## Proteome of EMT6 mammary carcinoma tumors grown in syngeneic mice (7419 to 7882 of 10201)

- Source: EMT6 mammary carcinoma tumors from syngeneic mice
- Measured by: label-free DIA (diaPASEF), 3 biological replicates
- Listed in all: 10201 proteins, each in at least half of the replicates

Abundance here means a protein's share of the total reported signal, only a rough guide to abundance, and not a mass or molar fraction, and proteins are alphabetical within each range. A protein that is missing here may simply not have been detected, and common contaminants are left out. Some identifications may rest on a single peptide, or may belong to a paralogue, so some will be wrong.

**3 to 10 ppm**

| gene | name |
| --- | --- |
| Abca2 | ATP-binding cassette sub-family A member 2 |
| Abca3 | Phospholipid-transporting ATPase ABCA3 |
| Abca9 | ATP-binding cassette sub-family A member 9 |
| Abcb11 | Bile salt export pump |
| Abcc9 | ATP-binding cassette sub-family C member 9 |
| Abhd2 | Monoacylglycerol lipase ABHD2 |
| Abi2 | Abl interactor 2 |
| Ackr3 | Atypical chemokine receptor 3 |
| Adamts1 | A disintegrin and metalloproteinase with thrombospondin motifs 1 |
| Adamts4 | A disintegrin and metalloproteinase with thrombospondin motifs 4 |
| Add2 | Beta-adducin |
| Adipor1 | Adiponectin receptor protein 1 |
| Aebp2 | Zinc finger protein AEBP2 |
| Aim2 | Interferon-inducible protein AIM2 |
| Akr1c13 | Aldo-keto reductase family 1 member C13 |
| Alas1 | 5-aminolevulinate synthase, non-specific, mitochondrial |
| Angpt2 | Angiopoietin-2 |
| Angptl4 | Angiopoietin-related protein 4 |
| Ankrd27 | Ankyrin repeat domain-containing protein 27 |
| Arhgap31 | Rho GTPase-activating protein 31 |
| Arhgef10 | Rho guanine nucleotide exchange factor 10 |
| Arhgef4 | Rho guanine nucleotide exchange factor 4 |
| Arl10 | ADP-ribosylation factor-like protein 10 |
| Arl15 | ADP-ribosylation factor-like protein 15 |
| Arl6ip4 | ADP-ribosylation factor-like protein 6-interacting protein 4 |
| Arrdc1 | Arrestin domain-containing protein 1 |
| Atf6b | Cyclic AMP-dependent transcription factor ATF-6 beta |
| Atpsckmt | ATP synthase subunit C lysine N-methyltransferase |
| Azi2 | 5-azacytidine-induced protein 2 |
| B3galnt1 | UDP-GalNAc:beta-1,3-N-acetylgalactosaminyltransferase 1 |
| B9d1 | B9 domain-containing protein 1 |
| Bag4 | BAG family molecular chaperone regulator 4 |
| Bbx | HMG box transcription factor BBX |
| Bcl2l2 | Bcl-2-like protein 2 |
| Bdkrb2 | B2 bradykinin receptor |
| Bend3 | BEN domain-containing protein 3 |
| Bhlhe41 | Class E basic helix-loop-helix protein 41 |
| Birc2 | Baculoviral IAP repeat-containing protein 2 |
| Bnc1 | Zinc finger protein basonuclin-1 |
| Bnip3l | BCL2/adenovirus E1B 19 kDa protein-interacting protein 3-like |
| Bola3 | BolA-like protein 3 |
| Borcs7 | BLOC-1-related complex subunit 7 |
| Bpifa2 | BPI fold-containing family A member 2 |
| Brca1 | Breast cancer type 1 susceptibility protein homolog |
| Brf1 | Transcription factor IIIB 90 kDa subunit |
| Bud23 | 18S rRNA (guanine-N(7))-methyltransferase |
| C1qtnf1 | Complement C1q tumor necrosis factor-related protein 1 |
| C1qtnf5 | Complement C1q tumor necrosis factor-related protein 5 |
| C2 | Complement C2 |
| C2cd2l | Phospholipid transfer protein C2CD2L |
| Ca4 | Carbonic anhydrase 4 |
| Cacna2d1 | Voltage-dependent calcium channel subunit alpha-2/delta-1 |
| Cacnb2 | Voltage-dependent L-type calcium channel subunit beta-2 |
| Casc3 | Protein CASC3 |
| Cbx6 | Chromobox protein homolog 6 |
| Ccdc59 | Thyroid transcription factor 1-associated protein 26 |
| Ccdc61 | Centrosomal protein CCDC61 |
| Ccdc77 | Coiled-coil domain-containing protein 77 |
| Ccdc88c | Protein Daple |
| Ccdc9b | Coiled-coil domain-containing protein 9B |
| Ccnb2 | G2/mitotic-specific cyclin-B2 |
| Ccnc | Cyclin-C |
| Ccne1 | G1/S-specific cyclin-E1 |
| Ccnl2 | Cyclin-L2 |
| Ccnq | Cyclin-Q |
| Cct6b | T-complex protein 1 subunit zeta-2 |
| Cd209b | CD209 antigen-like protein B |
| Cd5 | T-cell surface glycoprotein CD5 |
| Cdc45 | Cell division control protein 45 homolog |
| Cdca7l | Cell division cycle-associated 7-like protein |
| Cdcp1 | CUB domain-containing protein 1 |
| Cdkn1a | Cyclin-dependent kinase inhibitor 1 |
| Cenph | Centromere protein H |
| Cep43 | Centrosomal protein 43 |
| Cep89 | Centrosomal protein of 89 kDa |
| Cfap298 | Cilia- and flagella-associated protein 298 |
| Cfap410 | Cilia- and flagella-associated protein 410 |
| Cgas | Cyclic GMP-AMP synthase |
| Chd5 | Chromodomain-helicase-DNA-binding protein 5 |
| Chn2 | Beta-chimaerin |
| Chst2 | Carbohydrate sulfotransferase 2 |
| Ciao2a | Cytosolic iron-sulfur assembly component 2A |
| Cinp | Cyclin-dependent kinase 2-interacting protein |
| Clca3a1 | Calcium-activated chloride channel regulator 3A-1 |
| Clec16a | Protein CLEC16A |
| Clock | Circadian locomoter output cycles protein kaput |
| Cnot4 | CCR4-NOT transcription complex subunit 4 |
| Cnot6 | CCR4-NOT transcription complex subunit 6 |
| Coa8 | Cytochrome c oxidase assembly factor 8 |
| Coro2b | Coronin-2B |
| Cox16 | Cytochrome c oxidase assembly protein COX16 homolog, mitochondrial |
| Cpt1c | Palmitoyl thioesterase CPT1C |
| Crlf1 | Cytokine receptor-like factor 1 |
| Csnk1e | Casein kinase I isoform epsilon |
| Ctnna2 | Catenin alpha-2 |
| Ctnnal1 | Alpha-catulin |
| Cyth3 | Cytohesin-3 |
| Daam2 | Disheveled-associated activator of morphogenesis 2 |
| Ddhd1 | Phospholipase DDHD1 |
| Ddx28 | Probable ATP-dependent RNA helicase DDX28 |
| Dennd1b | DENN domain-containing protein 1B |
| Deptor | DEP domain-containing mTOR-interacting protein |
| Dhtkd1 | 2-oxoadipate dehydrogenase complex component E1 |
| Dhx32 | Putative pre-mRNA-splicing factor ATP-dependent RNA helicase DHX32 |
| Dlg5 | Disks large homolog 5 |
| Dnajb14 | DnaJ homolog subfamily B member 14 |
| Dnmbp | Dynamin-binding protein |
| Dnmt3c | DNA (cytosine-5)-methyltransferase 3C |
| Dpy19l4 | Probable C-mannosyltransferase DPY19L4 |
| Dsg2 | Desmoglein-2 |
| Dtnb | Dystrobrevin beta |
| Dvl3 | Segment polarity protein dishevelled homolog DVL-3 |
| Dync2i2 | Cytoplasmic dynein 2 intermediate chain 2 |
| Ear2 | Eosinophil cationic protein 2 |
| Ect2 | Protein ECT2 |
| Eif1ad | Probable RNA-binding protein EIF1AD |
| Eif2ak3 | Eukaryotic translation initiation factor 2-alpha kinase 3 |
| Eln | Elastin |
| Ensa | Alpha-endosulfine |
| Entpd4 | Ectonucleoside triphosphate diphosphohydrolase 4 |
| Epb41l5 | Band 4.1-like protein 5 |
| Ermap | Erythroid membrane-associated protein |
| Esco2 | N-acetyltransferase ESCO2 |
| Eva1b | Protein eva-1 homolog B |
| F7 | Coagulation factor VII |
| Fam120b | Constitutive coactivator of peroxisome proliferator-activated receptor gamma |
| Fas | Tumor necrosis factor receptor superfamily member 6 |
| Fbxl6 | F-box/LRR-repeat protein 6 |
| Fbxo11 | F-box only protein 11 |
| Fbxw4 | F-box/WD repeat-containing protein 4 |
| Fchsd1 | F-BAR and double SH3 domains protein 1 |
| Fgf2 | Fibroblast growth factor 2 |
| Fkbpl | FK506-binding protein-like |
| Fktn | Ribitol-5-phosphate transferase FKTN |
| Fmo1 | Flavin-containing monooxygenase 1 |
| Fn3krp | Ketosamine-3-kinase |
| Foxj3 | Forkhead box protein J3 |
| Foxp4 | Forkhead box protein P4 |
| Fstl1 | Follistatin-related protein 1 |
| Fuom | Fucose mutarotase |
| Gatc | Glutamyl-tRNA(Gln) amidotransferase subunit C, mitochondrial |
| Gch1 | GTP cyclohydrolase 1 |
| Gemin6 | Gem-associated protein 6 |
| Gemin8 | Gem-associated protein 8 |
| Ggh | Gamma-glutamyl hydrolase |
| Ggnbp2 | Gametogenetin-binding protein 2 |
| Gmpr | GMP reductase 1 |
| Golm2 | Protein GOLM2 |
| Gorab | RAB6-interacting golgin |
| Gpr39 | G-protein coupled receptor 39 |
| Gprc5c | G-protein coupled receptor family C group 5 member C |
| Gsap | Gamma-secretase-activating protein |
| Gstm7 | Glutathione S-transferase Mu 7 |
| Gtf2h5 | General transcription factor IIH subunit 5 |
| Gtpbp2 | GTP-binding protein 2 |
| Gtpbp3 | 5-taurinomethyluridine-[tRNA] synthase subunit GTPB3, mitochondrial |
| Gvin1 | Interferon-induced very large GTPase 1 |
| Hdac10 | Polyamine deacetylase HDAC10 |
| Herc6 | E3 ISG15--protein ligase Herc6 |
| Hif1a | Hypoxia-inducible factor 1-alpha |
| Hilpda | Hypoxia-inducible lipid droplet-associated protein |
| Hirip3 | HIRA-interacting protein 3 |
| Hmgcr | 3-hydroxy-3-methylglutaryl-coenzyme A reductase |
| Hpgds | Hematopoietic prostaglandin D synthase |
| Hpse | Heparanase |
| Hydin | Hydrocephalus-inducing protein |
| Ice1 | Little elongation complex subunit 1 |
| Ice2 | Little elongation complex subunit 2 |
| Idua | Alpha-L-iduronidase |
| Ift56 | Intraflagellar transport protein 56 |
| Iglc2 | Ig lambda-2 chain C region |
| Igsf3 | Immunoglobulin superfamily member 3 |
| Il17ra | Interleukin-17 receptor A |
| Ing5 | Inhibitor of growth protein 5 |
| Ints6l | Integrator complex subunit 6-like |
| Ip6k1 | Inositol hexakisphosphate kinase 1 |
| Ireb2 | Iron-responsive element-binding protein 2 |
| Irf8 | Interferon regulatory factor 8 |
| Itgb7 | Integrin beta-7 |
| Jup | Junction plakoglobin |
| Kat14 | Cysteine-rich protein 2-binding protein |
| Kdm2b | Lysine-specific demethylase 2B |
| Kdm3a | Lysine-specific demethylase 3A |
| Kif13a | Kinesin-like protein KIF13A |
| Kif16b | Kinesin-like protein KIF16B |
| Klf13 | Krueppel-like factor 13 |
| Klhl26 | Kelch-like protein 26 |
| Knstrn | Small kinetochore-associated protein |
| L3mbtl2 | Lethal(3)malignant brain tumor-like protein 2 |
| L3mbtl3 | Lethal(3)malignant brain tumor-like protein 3 |
| Limk2 | LIM domain kinase 2 |
| Lin9 | Protein lin-9 homolog |
| Lmo4 | LIM domain transcription factor LMO4 |
| Loxl2 | Lysyl oxidase homolog 2 |
| Lpar6 | Lysophosphatidic acid receptor 6 |
| Lrp10 | Low-density lipoprotein receptor-related protein 10 |
| Lrrc42 | Leucine-rich repeat-containing protein 42 |
| Lrrc45 | Leucine-rich repeat-containing protein 45 |
| Lrrc8b | Volume-regulated anion channel subunit LRRC8B |
| Lsm11 | U7 snRNA-associated Sm-like protein LSm11 |
| Malt1 | Mucosa-associated lymphoid tissue lymphoma translocation protein 1 homolog |
| Map7d3 | MAP7 domain-containing protein 3 |
| Mast3 | Microtubule-associated serine/threonine-protein kinase 3 |
| Mat1a | S-adenosylmethionine synthase isoform type-1 |
| Matcap1 | Microtubule-associated tyrosine carboxypeptidase 1 |
| Mb21d2 | Nucleotidyltransferase MB21D2 |
| Mblac1 | Metallo-beta-lactamase domain-containing protein 1 |
| Mblac2 | Acyl-coenzyme A thioesterase MBLAC2 |
| Med12 | Mediator of RNA polymerase II transcription subunit 12 |
| Med31 | Mediator of RNA polymerase II transcription subunit 31 |
| Med6 | Mediator of RNA polymerase II transcription subunit 6 |
| Metap1d | Methionine aminopeptidase 1D, mitochondrial |
| Mettl2 | tRNA N(3)-cytidine methyltransferase METTL2 |
| Mfsd11 | UNC93-like protein MFSD11 |
| Mfsd14b | Hippocampus abundant transcript-like protein 1 |
| Micos10 | MICOS complex subunit Mic10 |
| Mid1 | E3 ubiquitin-protein ligase Midline-1 |
| Mindy2 | Ubiquitin carboxyl-terminal hydrolase MINDY-2 |
| Mis18bp1 | Mis18-binding protein 1 |
| Mknk1 | MAP kinase-interacting serine/threonine-protein kinase 1 |
| Mmd | Monocyte to macrophage differentiation factor |
| Mmp19 | Matrix metalloproteinase-19 |
| Mpv17l2 | Mpv17-like protein 2 |
| Mpzl1 | Myelin protein zero-like protein 1 |
| Mrfap1 | MORF4 family-associated protein 1 |
| Ms4a6c | Membrane-spanning 4-domains subfamily A member 6C |
| Msantd2 | Myb/SANT-like DNA-binding domain-containing protein 2 |
| Mst1r | Macrophage-stimulating protein receptor |
| Mterf4 | Transcription termination factor 4, mitochondrial |
| Mthfr | Methylenetetrahydrofolate reductase (NADPH) |
| Mtmr1 | Phosphatidylinositol-3-phosphate phosphatase MTMR1 |
| Mup2 | Major urinary protein 2 |
| Mxra8 | Matrix remodeling-associated protein 8 |
| Myct1 | Myc target protein 1 |
| Myom1 | Myomesin-1 |
| Naa11 | N-alpha-acetyltransferase 11 |
| Ndfip2 | NEDD4 family-interacting protein 2 |
| Nfe2l1 | Endoplasmic reticulum membrane sensor NFE2L1 |
| Nfia | Nuclear factor 1 A-type |
| Nfil3 | Nuclear factor interleukin-3-regulated protein |
| Nfkbib | NF-kappa-B inhibitor beta |
| Nme6 | Nucleoside diphosphate kinase 6 |
| Nopchap1 | NOP protein chaperone 1 |
| Nr2c2 | Nuclear receptor subfamily 2 group C member 2 |
| Nr2f6 | Nuclear receptor subfamily 2 group F member 6 |
| Nsl1 | Kinetochore-associated protein NSL1 homolog |
| Nsmce1 | Non-structural maintenance of chromosomes element 1 homolog |
| Orai1 | Calcium release-activated calcium channel protein 1 |
| Orc6 | Origin recognition complex subunit 6 |
| P01636 | Ig kappa chain V-V region MOPC 149 |
| P01878 | Ig alpha chain C region |
| P2ry13 | P2Y purinoceptor 13 |
| Pabir1 | P2R1A-PPP2R2A-interacting phosphatase regulator 1 |
| Palm3 | Paralemmin-3 |
| Palmd | Palmdelphin |
| Pan3 | PAN2-PAN3 deadenylation complex subunit Pan3 |
| Pcgf2 | Polycomb group RING finger protein 2 |
| Pcnp | PEST proteolytic signal-containing nuclear protein |
| Pde3b | cGMP-inhibited 3',5'-cyclic phosphodiesterase 3B |
| Pde5a | cGMP-specific 3',5'-cyclic phosphodiesterase |
| Pde7a | High affinity 3',5'-cyclic-AMP phosphodiesterase 7A |
| Pear1 | Platelet endothelial aggregation receptor 1 |
| Pex11a | Peroxisomal membrane protein 11A |
| Pex12 | Peroxisome assembly protein 12 |
| Pgam2 | Phosphoglycerate mutase 2 |
| Pgap3 | GPI-specific phospholipase A2-like PGAP3 |
| Pgghg | Protein-glucosylgalactosylhydroxylysine glucosidase |
| Phf12 | PHD finger protein 12 |
| Phka1 | Phosphorylase b kinase regulatory subunit alpha, skeletal muscle isoform |
| Phospho1 | Phosphoethanolamine/phosphocholine phosphatase |
| Pianp | PILR alpha-associated neural protein |
| Pias1 | E3 SUMO-protein ligase PIAS1 |
| Pick1 | PRKCA-binding protein |
| Pigh | Phosphatidylinositol N-acetylglucosaminyltransferase subunit H |
| Pigq | Phosphatidylinositol N-acetylglucosaminyltransferase subunit Q |
| Pigw | Glucosaminyl-phosphatidylinositol-acyltransferase PIGW |
| Pik3cd | Phosphatidylinositol 4,5-bisphosphate 3-kinase catalytic subunit delta isoform |
| Pithd1 | PITH domain-containing protein 1 |
| Plekha8 | Pleckstrin homology domain-containing family A member 8 |
| Plekhg5 | Pleckstrin homology domain-containing family G member 5 |
| Plpp6 | Polyisoprenoid diphosphate/phosphate phosphohydrolase PLPP6 |
| Plscr2 | Phospholipid scramblase 2 |
| Pmepa1 | Protein TMEPAI |
| Pnpla7 | Patatin-like phospholipase domain-containing protein 7 |
| Poc1a | POC1 centriolar protein homolog A |
| Pol | Retrovirus-related Pol polyprotein |
| Pop5 | Ribonuclease P/MRP protein subunit POP5 |
| Pot1 | Protection of telomeres protein 1 |
| Pou2f1 | POU domain, class 2, transcription factor 1 |
| Ppm1h | Protein phosphatase 1H |
| Pram1 | PML-RARA-regulated adapter molecule 1 |
| Prickle2 | Prickle-like protein 2 |
| Prkag2 | 5'-AMP-activated protein kinase subunit gamma-2 |
| Prkd1 | Serine/threonine-protein kinase D1 |
| Prom1 | Prominin-1 |
| Prx | Periaxin |
| Psd4 | PH and SEC7 domain-containing protein 4 |
| Psmc3ip | Homologous-pairing protein 2 homolog |
| Psrc1 | Proline/serine-rich coiled-coil protein 1 |
| Ptms | Parathymosin |
| Ptpn13 | Tyrosine-protein phosphatase non-receptor type 13 |
| Pwwp3a | PWWP domain-containing DNA repair factor 3A |
| Q3TEI4 | Uncharacterized protein C15orf39 homolog |
| Q3TTL0 | Uncharacterized protein C3orf38 homolog |
| Q5EBG8 | Uncharacterized protein C1orf50 homolog |
| Q91WE4 | UPF0729 protein C18orf32 homolog |
| Q9CWU4 | UPF0690 protein C1orf52 homolog |
| Qser1 | Glutamine and serine-rich protein 1 |
| Rab11a | Ras-related protein Rab-11A |
| Rab38 | Ras-related protein Rab-38 |
| Rab40c | Ras-related protein Rab-40C |
| Rabl2 | Rab-like protein 2A |
| Rad51c | DNA repair protein RAD51 homolog 3 |
| Rap1gap | Rap1 GTPase-activating protein 1 |
| Rara | Retinoic acid receptor alpha |
| Rb1 | Retinoblastoma-associated protein |
| Rc3h1 | Roquin-1 |
| Rell1 | RELT-like protein 1 |
| Rem2 | GTP-binding protein REM 2 |
| Rere | Arginine-glutamic acid dipeptide repeats protein |
| Rerg | Ras-related and estrogen-regulated growth inhibitor |
| Rgl2 | Ral guanine nucleotide dissociation stimulator-like 2 |
| Rhbdd2 | Rhomboid domain-containing protein 2 |
| Rhbdd3 | Rhomboid domain-containing protein 3 |
| Rhbdf1 | Inactive rhomboid protein 1 |
| Rnasel | 2-5A-dependent ribonuclease |
| Rnf157 | E3 ubiquitin ligase Rnf157 |
| Rnf220 | E3 ubiquitin-protein ligase Rnf220 |
| Rnf26 | E3 ubiquitin-protein ligase RNF26 |
| Rnf34 | E3 ubiquitin-protein ligase RNF34 |
| Rnpepl1 | Aminopeptidase RNPEPL1 |
| Rpusd2 | Pseudouridylate synthase RPUSD2 |
| Rreb1 | Ras-responsive element-binding protein 1 |
| Rsrp1 | Arginine/serine-rich protein 1 |
| Rtf2 | Replication termination factor 2 |
| Rtn2 | Reticulon-2 |
| Runx3 | Runt-related transcription factor 3 |
| Saa3 | Serum amyloid A-3 protein |
| Samd1 | Sterile alpha motif domain-containing protein 1 |
| Samsn1 | SAM domain-containing protein SAMSN-1 |
| Sav1 | Protein salvador homolog 1 |
| Scai | Protein SCAI |
| Scamp5 | Secretory carrier-associated membrane protein 5 |
| Scap | Sterol regulatory element-binding protein cleavage-activating protein |
| Scarf1 | Scavenger receptor class F member 1 |
| Sdhaf2 | Succinate dehydrogenase assembly factor 2, mitochondrial |
| Secisbp2l | Selenocysteine insertion sequence-binding protein 2-like |
| Sema3f | Semaphorin-3F |
| Senp7 | Sentrin-specific protease 7 |
| Sephs2 | Selenide, water dikinase 2 |
| Sgk3 | Serine/threonine-protein kinase Sgk3 |
| Sh2b1 | SH2B adapter protein 1 |
| Sh3rf1 | E3 ubiquitin-protein ligase SH3RF1 |
| Sh3rf3 | E3 ubiquitin-protein ligase SH3RF3 |
| Sinhcaf | SIN3-HDAC complex-associated factor |
| Sirt1 | NAD-dependent protein deacetylase sirtuin-1 |
| Slamf1 | Signaling lymphocytic activation molecule |
| Slamf9 | SLAM family member 9 |
| Slc16a10 | Monocarboxylate transporter 10 |
| Slc19a1 | Reduced folate transporter |
| Slc22a23 | Solute carrier family 22 member 23 |
| Slc25a15 | Mitochondrial ornithine transporter 1 |
| Slc25a29 | Mitochondrial basic amino acids transporter |
| Slc25a32 | Solute carrier family 25 member 32 |
| Slc25a37 | Mitoferrin-1 |
| Slc25a42 | Mitochondrial coenzyme A transporter SLC25A42 |
| Slc35a5 | UDP-sugar transporter protein SLC35A5 |
| Slc41a1 | Solute carrier family 41 member 1 |
| Slc4a10 | Sodium-driven chloride bicarbonate exchanger |
| Slc52a2 | Solute carrier family 52, riboflavin transporter, member 2 |
| Slc5a3 | Sodium/myo-inositol cotransporter |
| Slc7a11 | Cystine/glutamate transporter |
| Slc7a2 | Cationic amino acid transporter 2 |
| Smarcal1 | SWI/SNF-related matrix-associated actin-dependent regulator of chromatin subfamily A-like protein 1 |
| Smo | Protein smoothened |
| Smpd1 | Sphingomyelin phosphodiesterase |
| Snx25 | Sorting nexin-25 |
| Sorbs2 | Sorbin and SH3 domain-containing protein 2 |
| Sos2 | Son of sevenless homolog 2 |
| Sparcl1 | SPARC-like protein 1 |
| Spice1 | Spindle and centriole-associated protein 1 |
| Spidr | DNA repair-scaffolding protein |
| Sppl3 | Signal peptide peptidase-like 3 |
| Spty2d1 | Protein SPT2 homolog |
| Srebf2 | Sterol regulatory element-binding protein 2 |
| St7 | Suppressor of tumorigenicity 7 protein |
| Stc1 | Stanniocalcin-1 |
| Sugp2 | SURP and G-patch domain-containing protein 2 |
| Svep1 | Sushi, von Willebrand factor type A, EGF and pentraxin domain-containing protein 1 |
| Synm | Synemin |
| Tada1 | Transcriptional adapter 1 |
| Taf8 | Transcription initiation factor TFIID subunit 8 |
| Tbc1d20 | TBC1 domain family member 20 |
| Tbcel | Tubulin-specific chaperone cofactor E-like protein |
| Tbx4 | T-box transcription factor TBX4 |
| Tceal9 | Transcription elongation factor A protein-like 9 |
| Tceanc2 | Transcription elongation factor A N-terminal and central domain-containing protein 2 |
| Thbs4 | Thrombospondin-4 |
| Thnsl1 | Threonine synthase-like 1 |
| Ticam2 | TIR domain-containing adapter molecule 2 |
| Tifa | TRAF-interacting protein with FHA domain-containing protein A |
| Tifab | TRAF-interacting protein with FHA domain-containing protein B |
| Tlcd1 | TLC domain-containing protein 1 |
| Tlk2 | Serine/threonine-protein kinase tousled-like 2 |
| Tmco3 | Transmembrane and coiled-coil domain-containing protein 3 |
| Tmem184b | Transmembrane protein 184B |
| Tmem234 | Transmembrane protein 234 |
| Tmem242 | Transmembrane protein 242 |
| Tmem68 | DGAT1/2-independent enzyme synthesizing storage lipids |
| Tmem79 | Transmembrane protein 79 |
| Tmem86a | Lysoplasmalogenase TMEM86A |
| Tnfrsf10b | Tumor necrosis factor receptor superfamily member 10B |
| Tnk2 | Activated CDC42 kinase 1 |
| Tnnt3 | Troponin T, fast skeletal muscle |
| Tnrc6a | Trinucleotide repeat-containing gene 6A protein |
| Tnrc6b | Trinucleotide repeat-containing gene 6B protein |
| Tp53 | Cellular tumor antigen p53 |
| Traf3ip2 | E3 ubiquitin ligase TRAF3IP2 |
| Traf4 | TNF receptor-associated factor 4 |
| Trak1 | Trafficking kinesin-binding protein 1 |
| Trim26 | Tripartite motif-containing protein 26 |
| Trim30a | Tripartite motif-containing protein 30A |
| Trim36 | E3 ubiquitin-protein ligase Trim36 |
| Trim41 | E3 ubiquitin-protein ligase TRIM41 |
| Trim7 | E3 ubiquitin-protein ligase TRIM7 |
| Trmt13 | tRNA:m(4)X modification enzyme TRM13 homolog |
| Trmt44 | Probable tRNA (uracil-O(2)-)-methyltransferase |
| Trnau1ap | tRNA selenocysteine 1-associated protein 1 |
| Trpm4 | Transient receptor potential cation channel subfamily M member 4 |
| Tsen15 | tRNA-splicing endonuclease subunit Sen15 |
| Tsen54 | tRNA-splicing endonuclease subunit Sen54 |
| Ttc19 | Tetratricopeptide repeat protein 19, mitochondrial |
| Ttc38 | Tetratricopeptide repeat protein 38 |
| Tubgcp5 | Gamma-tubulin complex component 5 |
| Twnk | Twinkle mtDNA helicase |
| Txnip | Thioredoxin-interacting protein |
| Tysnd1 | Peroxisomal leader peptide-processing protease |
| Tyw5 | tRNA wybutosine-synthesizing protein 5 |
| Uba52 | Ubiquitin-ribosomal protein eL40 fusion protein |
| Uimc1 | BRCA1-A complex subunit RAP80 |
| Uqcr11 | Cytochrome b-c1 complex subunit 10 |
| Vasn | Vasorin |
| Vav2 | Guanine nucleotide exchange factor VAV2 |
| Vnn1 | Pantetheinase |
| Wdfy4 | WD repeat- and FYVE domain-containing protein 4 |
| Wdr24 | GATOR2 complex protein WDR24 |
| Wdr90 | WD repeat-containing protein 90 |
| Xylb | Xylulose kinase |
| Yap1 | Transcriptional coactivator YAP1 |
| Yeats2 | YEATS domain-containing protein 2 |
| Yju2 | Splicing factor YJU2 |
| Zbtb7a | Zinc finger and BTB domain-containing protein 7A |
| Zdhhc24 | Probable palmitoyltransferase ZDHHC24 |
| Zeb1 | Zinc finger E-box-binding homeobox 1 |
| Znf106 | Zinc finger protein 106 |
| Znf131 | Zinc finger protein 131 |
| Znf148 | Zinc finger protein 148 |
| Znf22 | Zinc finger protein 22 |
| Znf431 | Zinc finger protein 431 |
| Znf511 | Zinc finger protein 511 |
| Znf639 | Zinc finger protein 639 |
| Znf740 | Zinc finger protein 740 |
| Znrf2 | E3 ubiquitin-protein ligase ZNRF2 |
| Zrsr2 | U2 small nuclear ribonucleoprotein auxiliary factor 35 kDa subunit-related protein 2 |